Ribosomal_L23eN domain-containing protein (RPL23A) in Cavia porcellus

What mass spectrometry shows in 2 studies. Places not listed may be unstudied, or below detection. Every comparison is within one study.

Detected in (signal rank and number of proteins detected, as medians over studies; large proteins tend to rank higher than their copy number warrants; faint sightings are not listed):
- retina: #910 of 6600 (1 study)
- sclera: #1200 of 6100 (1 study)
- choroid: #1500 of 6700 (1 study)

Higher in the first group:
- aortic constriction plus isoproterenol heart failure vs sham control [left ventricle free wall of guinea pig hearts]: 1.4x (n=4)